**Polar metabolites in human primary fibrolamellar carcinoma of the liver**

Frozen primary liver tumors from people with fibrolamellar carcinoma (FLC) were profiled by HILIC LC-MS with a targeted panel of central carbon metabolites. FLC is a rare liver cancer of young people, driven by a fusion between the heat-shock co-chaperone DNAJB1 and the catalytic subunit of protein kinase A, which gives constitutive kinase activity.

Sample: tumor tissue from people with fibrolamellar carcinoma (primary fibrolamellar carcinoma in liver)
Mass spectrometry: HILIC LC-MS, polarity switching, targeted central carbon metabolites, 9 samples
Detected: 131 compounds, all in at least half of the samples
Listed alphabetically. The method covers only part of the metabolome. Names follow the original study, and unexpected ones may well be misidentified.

1-Methyladenosine
1-Methylnicotinamide
2-Hydroxyhexanoic acid
2-Hydroxyvaleric acid
2-Oxoglutaric acid
3-Phosphoglyceric acid
4-Pyridoxic acid
6-Phosphogluconic acid
Adenine
Adenosine
ADP
ADP-glucose
Alanine
Allantoin
Aminoadipic acid
AMP
Arginine
Argininosuccinic acid
Asparagine
Aspartic acid
ATP
Betaine
Caprylic acid
CAR 3:0
CAR 4:0;Me
CAR 6:0
Carnitine
Carnosine
CDP-choline
CDP-ethanolamine
Choline
cis-4-Hydroxyproline
cis-Aconitic acid
Citric acid
Citrulline
Creatine
Creatinine
Cystathionine
Cystine
Cytosine
Deoxyinosine
Deoxyuridine
Dihydroorotic acid
Dimethylarginine
FAD
Fructose
Fructose 1,6-bisphosphate
Fructose 6-phosphate
Fumaric acid
Galactonic acid
GDP
Gluconic acid
Glucosamine
Glucosamine 6-phosphate
Glucose
Glucose 6-phosphate
Glutamic acid
Glutamine
Glutathione disulfide
Glyceric acid
Glycerol 3-phosphate
Glycerophosphocholine
Glycine
GMP
Guanidoacetic acid
Guanosine
Hippuric acid
Hypotaurine
Hypoxanthine
IMP
Inosine
Isoleucine
Kynurenic acid
Kynurenine
Lactic acid
Leucine
Lysine
Malic acid
Methionine
N-Acetylalanine
N-Acetylasparagine
N-Acetylaspartic acid
N-Acetylaspartylglutamic acid
N-Acetylcysteine
N-Acetylglucosamine
N-Acetylglucosamine 1-phosphate
N-Acetylglutamic acid
N-Acetylglutamine
N-Acetylornithine
N-Acetyltryptophan
N-Formylmethionine
N6,N6,N6-Trimethyllysine
N6-Acetyllysine
NADH
Nicotinamide
NMN
Ornithine
Orotic acid
Palmitic acid
Pantothenic acid
Phenylalanine
Phosphocholine
Phosphoenolpyruvic acid
Phosphoserine
Proline
Pyroglutamic acid
Pyruvic acid
Riboflavin
Ribose
Ribose 5-phosphate
Ribulose
Ribulose 5-phosphate
S-Adenosylhomocysteine
S-Adenosylmethionine
Sedoheptulose 7-phosphate
Serine
Succinic acid
Taurine
Threonine
Thymidine
Thymine
Tryptophan
Tyrosine
UDP-glucose
UDP-N-acetylglucosamine
Uracil
Uric acid
Uridine
Urocanic acid
Valine
Xanthine

The panel spans glycolytic and pentose phosphate intermediates, TCA-cycle acids, nucleotides, amino acids and the urea-cycle and proline-related metabolites that are central to proposed FLC metabolic rewiring. Tumor pieces can include some surrounding liver and fibrous stroma, which is characteristic of this cancer.